**TPMT, Thiopurine S-methyltransferase, Homo sapiens (entries 1 to 208 of 625)**

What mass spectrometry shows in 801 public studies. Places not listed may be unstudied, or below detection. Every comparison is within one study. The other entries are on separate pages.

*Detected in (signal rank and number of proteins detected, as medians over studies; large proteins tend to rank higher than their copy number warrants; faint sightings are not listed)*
- intestinal organoid monolayers (Homo sapiens with microbial community)	#400 of 6300 (1 study)
- cardiac organoids	#680 of 6600 (1 study)
- OMM2.5 cells	#590 of 3400 (1 study)
- metastatic pancreatic ductal adenocarcinoma tumor	#1000 of 7000 (1 study)
- kidney cortex	#870 of 4600 (2 studies, 850 to 880)
- LS180 cells	#1500 of 11000 (1 study)
- jejunal enterocytes	#1200 of 6200 (1 study)
- KURAMOCHI cells	#1100 of 5100 (1 study)
- liver	#1100 of 4700 (19 studies, middle half 880 to 1200)
- HFFF-TERT fibroblasts (Homo sapiens with human cytomegalovirus)	#1200 of 5800 (1 study)
- kidney	#960 of 3600 (6 studies, 750 to 1200)
- hepatocytes	#960 of 3500 (7 studies, 910 to 2300)
- AsPC-1 cells	#1200 of 5300 (2 studies, 840 to 1500)
- prostate tumor orthograft (Homo sapiens with Mus musculus)	#900 of 3000 (1 study)
- tear fluid	#920 of 3100 (4 studies, 760 to 1200)
- HEK293T cells (Homo sapiens with Severe acute respiratory syndrome coronavirus 2)	#1200 of 5200 (1 study)
- RERF-LC-KJ cells	#950 of 3300 (1 study)
- CaOV3 cells	#1200 of 5000 (1 study)
- iPSC-derived microglia	#1200 of 4800 (4 studies, 1100 to 1500)
- adrenal gland	#1500 of 6900 (2 studies, 1200 to 1700)
- microglia	#1500 of 7200 (1 study)
- EBC-1 cells	#1500 of 7100 (1 study)
- leukemic stem/progenitor cells	#1600 of 7800 (1 study)
- intestinal epithelial cell monolayers	#1300 of 5500 (1 study)
- ovarian clear cell carcinoma cells	#1400 of 6100 (1 study)
- PC-3 cells	#1500 of 6600 (8 studies, middle half 1400 to 1900)
- liver microtissues	#660 of 1300 (1 study)
- H460 cells	#1500 of 6500 (1 study)
- enteroids	#1500 of 6300 (1 study)
- mobilized peripheral blood CD34+ cells	#1700 of 8300 (1 study)
- primary hepatocytes	#1300 of 4900 (3 studies, 1000 to 1700)
- HFFF2 cells	#1500 of 6700 (1 study)
- jejunal mucosa	#1500 of 6400 (1 study)
- KM12SM cells	#1600 of 6700 (1 study)
- Ishikawa cells	#1400 of 5400 (2 studies, 1200 to 1600)
- bile	#870 of 2000 (2 studies, 850 to 900)
- bronchial epithelial cells (Homo sapiens with Severe acute respiratory syndrome-related coronavirus)	#1400 of 5400 (1 study)
- bronchial epithelial cells (Homo sapiens with Severe acute respiratory syndrome coronavirus 2)	#1400 of 5400 (1 study)
- limbal epithelial stem cells	#1300 of 4100 (1 study)
- OPM-2 cells	#1800 of 8100 (1 study)
- WM239A cells	#1700 of 7200 (1 study)
- liver metastasis	#1700 of 7000 (1 study)
- U-87 MG cells	#1800 of 7400 (3 studies, 1200 to 3500)
- HFFF2 cells (Homo sapiens with Human betaherpesvirus 5)	#1700 of 6800 (1 study)
- HEL cells	#1500 of 5500 (1 study)
- thyroid	#910 of 1900 (3 studies, 620 to 1500)
- GAMG cells	#1700 of 7000 (2 studies, 1500 to 1900)
- NCI-H660 cells	#2000 of 9500 (1 study)
- K562 cells	#1700 of 6100 (21 studies, middle half 1300 to 1700)
- HFFF-TERT fibroblasts	#1800 of 6900 (2 studies, 1000 to 2500)
- KM12C cells	#1800 of 6800 (1 study)
- SK-MEL-28 cells	#2200 of 11000 (1 study)
- urothelial tumor cells	#1300 of 3700 (1 study)
- skin organoid epidermis	#1800 of 7100 (1 study)
- trophoblast stem cells	#1600 of 5200 (2 studies, 1100 to 2000)
- MDA-MB-468 cells	#1700 of 6200 (4 studies, 760 to 2200)
- OECM-1 cells	#1800 of 6700 (1 study)
- HFFF-TERT fibroblasts (Homo sapiens with Vaccinia virus)	#1800 of 6900 (2 studies, 1000 to 2600)
- BT-20 cells	#1700 of 6000 (2 studies, 860 to 2500)
- H1299 cells	#1900 of 7300 (3 studies, 1500 to 2800)
- tubulointerstitium	#790 of 1300 (1 study)
- urothelial tumoroids	#1400 of 3800 (1 study)
- semen	#940 of 1800 (1 study)
- blood	#1300 of 3400 (1 study)
- monocyte-derived macrophages	#1400 of 3900 (8 studies, middle half 870 to 1700)
- colon	#1500 of 4400 (6 studies, 1200 to 2200)
- lymphoma cell lines	#2100 of 9100 (1 study)
- pluripotent stem cells	#1700 of 5600 (1 study)
- MelJuSo cells	#1800 of 6700 (1 study)
- glioblastoma cells	#1900 of 7200 (3 studies, 1400 to 3000)
- macrophages	#1400 of 3600 (2 studies, 1000 to 1700)
- AGS cells	#1600 of 5300 (3 studies, 1200 to 1900)
- MDA-MB-415 cells	#1400 of 4000 (1 study)
- MCF7 and T47D cells	#1900 of 7400 (1 study)
- iPSC-derived macrophages	#1500 of 4500 (4 studies, 1200 to 1900)
- placenta barrier model	#1900 of 7000 (1 study)
- pelvis bone marrow	#1700 of 5500 (1 study)
- sperm	#1600 of 5000 (5 studies, 1400 to 2000)
- colon goblet cells	#1900 of 6800 (1 study)
- NIH:OVCAR-3 cells	#1600 of 4900 (1 study)
- jejunal enteroids	#1900 of 6700 (1 study)
- HCC1937 cells	#1500 of 4100 (1 study)
- KM12L4a cells	#1800 of 5600 (1 study)
- kidney tubulointerstitium	#1900 of 6800 (1 study)
- intermediate monocytes	#1500 of 4100 (1 study)
- thyroid gland	#1500 of 4100 (2 studies, 1100 to 1900)
- SNU-C5 cells (Homo sapiens with Escherichia coli)	#2300 of 9100 (1 study)
- monocyte-derived dendritic cells	#1100 of 2100 (1 study)
- HPAF-II cells	#1000 of 1900 (1 study)
- tumor interstitial fluid	#1100 of 2200 (1 study)
- glioblastoma stem cells	#1400 of 3400 (1 study)
- colorectal cancer organoids	#1900 of 6300 (2 studies, 1500 to 2300)
- bronchial epithelial cells	#1600 of 4600 (2 studies, 1300 to 1900)
- MEG-01 cells	#2100 of 7300 (2 studies, 1600 to 2600)
- glioma stem cells	#2100 of 7000 (3 studies, 1600 to 2400)
- SNU-C5 cells	#2200 of 8000 (1 study)
- fibroblasts (Homo sapiens with human cytomegalovirus)	#2000 of 6600 (1 study)
- colon mucosa	#1500 of 3700 (4 studies, 1100 to 1800)
- mature monocyte-derived dendritic cells (Homo sapiens with human herpesvirus 2)	#1500 of 3800 (1 study)
- dermal microvascular endothelial cells	#2000 of 6500 (1 study)
- HepG2 cells	#2000 of 6700 (17 studies, middle half 1800 to 3100)
- SK-BR-3 cells	#1900 of 5700 (2 studies, 790 to 3000)
- urothelial cells (Homo sapiens with BK polyomavirus)	#2200 of 7500 (1 study)
- rectal cancer	#1600 of 4000 (1 study)
- mesangial cells	#2100 of 6800 (1 study)
- hTERT RPE-1 cells	#2200 of 7100 (3 studies, 1800 to 2600)
- LS1034 cells	#2300 of 7900 (1 study)
- synovial membrane	#2100 of 7000 (1 study)
- 1321N1 cells	#2700 of 11000 (1 study)
- HLE-B3 cells	#1700 of 4600 (1 study)
- OCI-Ly1 cells	#2300 of 7900 (1 study)
- monocyte-derived mature dendritic cells (Homo sapiens with Human alphaherpesvirus 1)	#1600 of 3900 (1 study)
- urothelial cells	#2200 of 7500 (1 study)
- pancreatic duct-like organoids	#1800 of 5000 (2 studies, 1400 to 2300)
- iPSC-derived retinal pigment epithelium	#2300 of 7600 (1 study)
- SaOS-2 cells	#1900 of 5400 (2 studies)
- IGROV1 cells	#1900 of 5200 (1 study)
- monocyte-derived mature dendritic cells (Homo sapiens with Human alphaherpesvirus 2)	#1600 of 3900 (1 study)
- TT cells	#2400 of 8100 (1 study)
- OMM2.3 cells	#1500 of 3300 (1 study)
- blood platelets	#1600 of 3700 (2 studies, 1000 to 2200)
- pancreas	#2100 of 6300 (2 studies, 1500 to 2700)
- pancreatic ductal adenocarcinoma xenograft (Homo sapiens with Mus musculus)	#1400 of 2800 (1 study)
- hepatocyte spheroids	#1500 of 3200 (3 studies, 1100 to 1600)
- UT-7 cells	#2000 of 5900 (1 study)
- DAOY cells	#2000 of 5900 (2 studies, 1700 to 2400)
- LS174T cells	#1800 of 4700 (2 studies, 1400 to 2200)
- kidney tubules	#1900 of 5000 (1 study)
- telencephalic organoids	#2000 of 5900 (1 study)
- osteosarcoma cells	#2200 of 7100 (1 study)
- iPSC-derived astrocytes (Homo sapiens with JC polyomavirus)	#2300 of 7600 (1 study)
- OVSAHO cells	#1900 of 5000 (1 study)
- NCI-H1975 cells	#2400 of 7900 (1 study)
- K029A cells	#2200 of 6600 (1 study)
- LP-1 cells	#2400 of 8100 (1 study)
- ABC-1 cells	#1500 of 3300 (1 study)
- colorectal tumor	#1700 of 4000 (5 studies, 1400 to 2000)
- osteoblasts	#2300 of 7100 (1 study)
- cancer-associated fibroblasts	#2200 of 6700 (2 studies, 1700 to 2700)
- imBMEP-A cells	#1600 of 3500 (1 study)
- RPE1 cells	#1800 of 4600 (3 studies, 1500 to 2300)
- BeWo b30 cells	#1700 of 4000 (1 study)
- SeAx cells	#1600 of 3500 (1 study)
- SW1990 cells	#2300 of 7000 (1 study)
- IMR-90 cells	#2400 of 7500 (1 study)
- H441 cells	#2400 of 7700 (2 studies, 2100 to 2600)
- MDA-MB-231-LM2 cells	#2000 of 5600 (1 study)
- colorectal adenoma	#2000 of 5200 (2 studies, 1900 to 2000)
- T47D cells	#2000 of 5200 (6 studies, 900 to 3100)
- WaGa cells (Homo sapiens with Merkel cell polyomavirus)	#1800 of 4200 (1 study)
- SCaBER cells	#2000 of 5400 (1 study)
- monocyte-derived mature dendritic cells	#1700 of 3900 (1 study)
- SET-2 cells	#2100 of 5900 (1 study)
- interventricular septum	#2000 of 5400 (1 study)
- renal proximal tubular epithelial cells (Homo sapiens with BK polyomavirus)	#2400 of 7500 (1 study)
- peripheral blood mononuclear cells	#2200 of 6100 (4 studies, 1400 to 2600)
- retinal pigment epithelium	#2300 of 7100 (1 study)
- NALM-6 cells	#2500 of 8100 (1 study)
- CD8+ T cell clones	#1500 of 2800 (1 study)
- BJ-5ta cells	#2200 of 6400 (1 study)
- mature monocyte-derived dendritic cells (Homo sapiens with human herpesvirus 1)	#1700 of 3800 (1 study)
- pancreatic β-like cell spheroids	#1400 of 2400 (1 study)
- patient-derived tumoroids	#2300 of 6600 (1 study)
- skin-derived mast cells	#1800 of 4100 (1 study)
- lung	#2400 of 7300 (4 studies, 1600 to 2700)
- SW480 cells	#2500 of 7900 (5 studies, 2200 to 3200)
- low-density neutrophils	#1600 of 3200 (1 study)
- MEL202 R625G-DEG cells	#2500 of 7900 (1 study)
- renal proximal tubular epithelial cells	#2500 of 7500 (1 study)
- HL-60 cells	#2100 of 5400 (3 studies, 1500 to 2500)
- kidney tubular epithelial cells	#2800 of 9200 (1 study)
- exocrine pancreas parenchyma	#2200 of 5900 (1 study)
- transplanted colon organoids	#2000 of 4700 (1 study)
- double-positive cells	#2200 of 5800 (1 study)
- monocytes (Homo sapiens with Zika virus)	#1600 of 2800 (1 study)
- pancreatic tumor	#2700 of 8200 (2 studies, 2400 to 2900)
- differentiated neural progenitor cells	#2300 of 5900 (1 study)
- aortic endothelial cells	#2700 of 8600 (1 study)
- melanoma	#2500 of 7300 (3 studies, 730 to 2700)
- U251 cells	#2200 of 5400 (3 studies, 1200 to 2700)
- meibomian gland carcinoma cells	#1800 of 3800 (1 study)
- head and neck squamous cell carcinoma tumor	#2800 of 9200 (1 study)
- MKL-1 cells (Homo sapiens with Merkel cell polyomavirus)	#1900 of 3900 (1 study)
- bronchoalveolar lavage fluid	#2000 of 4600 (1 study)
- AC16 cells	#2400 of 6500 (2 studies, 2200 to 2600)
- Merkel cell carcinoma xenograft tumor (Homo sapiens with Mus musculus)	#3100 of 11000 (1 study)
- fibroblasts (Homo sapiens with Murine respirovirus)	#2600 of 7300 (1 study)
- AML cells	#2300 of 6000 (3 studies, 2100 to 4500)
- luminal progenitor cells	#2300 of 5800 (1 study)
- mammary epithelial and breast cancer cell lines	#2000 of 4300 (1 study)
- pancreatic stellate cells	#2000 of 4200 (1 study)
- cultured breast cell line	#2500 of 6900 (1 study)
- MOLM-13 cells	#2300 of 5800 (3 studies, 850 to 3300)
- Panc-1 cells	#2500 of 6600 (5 studies, 1900 to 3700)
- keratinocytes	#1900 of 4100 (4 studies, 1500 to 2200)
- platelets	#1800 of 3500 (3 studies, 1500 to 2500)
- HepaRG cells	#1400 of 2200 (2 studies, 1400 to 1500)
- esophagus	#2300 of 5900 (2 studies, 2000 to 2700)
- GP2d cells	#2400 of 6200 (1 study)
- lung endothelial cells	#2800 of 8500 (1 study)
- trophectoderm-like cells	#2800 of 8600 (1 study)
- monocytes	#1600 of 2800 (3 studies, 1400 to 2200)
- colon organoids	#1800 of 3300 (3 studies, 1400 to 2900)
- vertebra bone marrow	#2300 of 5400 (1 study)
- CD34+ hematopoietic stem/progenitor cells	#2600 of 7000 (1 study)
- pancreatic stroma	#2300 of 5300 (1 study)
- Jurkat cells	#2500 of 6500 (13 studies, middle half 2000 to 2900)
- uterine fluid	#1500 of 2400 (1 study)